# pdxS Pyridoxal 5'-phosphate synthase subunit PdxS, Staphylococcus aureus

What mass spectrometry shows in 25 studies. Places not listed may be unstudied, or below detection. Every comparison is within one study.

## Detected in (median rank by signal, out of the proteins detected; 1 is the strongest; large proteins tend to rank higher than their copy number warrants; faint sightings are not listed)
  cultured cells — no. 87 of 1300 (21 studies, middle half 62 to 120)

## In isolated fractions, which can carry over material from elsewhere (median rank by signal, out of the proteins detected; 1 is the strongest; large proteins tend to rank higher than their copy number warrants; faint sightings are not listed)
  cultured cells, cytoplasm — no. 41 of 730 (1 study)
  cultured cells, culture medium — no. 140 of 1000 (2 studies, 120 to 160)
  cultured cells, cell surface — no. 150 of 660 (2 studies, 140 to 150)

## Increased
  monensin-resistant mutant 2 vs susceptible parent strain [Staphylococcus aureus USA300 JE2 strains grown in Mueller-Hinton broth]: 1.3x (n=2)

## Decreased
  crizotinib (0.5x MIC, 1 h) vs untreated [S. aureus Newman cultured in TSB]: 1.9x (n=3)
  crizotinib (0.5x MIC, 2 h) vs untreated [S. aureus Newman cultured in TSB]: 3.4x (n=3)
  A549 cell infection environment vs TSB medium [ciprofloxacin-resistant Staphylococcus aureus (strain NCTC 8325 background)]: 2.5x (n=3)
  A549 cell infection environment vs TSB medium [ciprofloxacin-sensitive Staphylococcus aureus (strain NCTC 8325 background)]: 1.9x (n=3)
  6 h vs 3 h of growth [secreted proteins from Staphylococcus aureus USA300 LAC cultures grown in TSB]: 1.5x (n=4)
  cefazolin (16 µg/mL) vs untreated [Staphylococcus aureus USA300 JE2 cultures in BHI broth]: 4.6x (n=3)
  growth on bovine serum vs growth on BHI [Staphylococcus aureus JE2 (MRSA) cultures grown on agar]: 1.7x (n=5)
  growth in milk vs growth on BHI [Staphylococcus aureus JE2 (MRSA) cultures grown on agar]: 5.1x (n=5)
  growth in milk vs growth on bovine serum [Staphylococcus aureus JE2 (MRSA) cultures grown on agar]: 2.8x (n=5)

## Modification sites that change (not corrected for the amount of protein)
  T185 phosphorylation (Q2G0Q1): acidic pH 5.5 vs pH 7.4, wild type [Staphylococcus aureus NCTC 8325 cells]: 2.2x higher (n=4)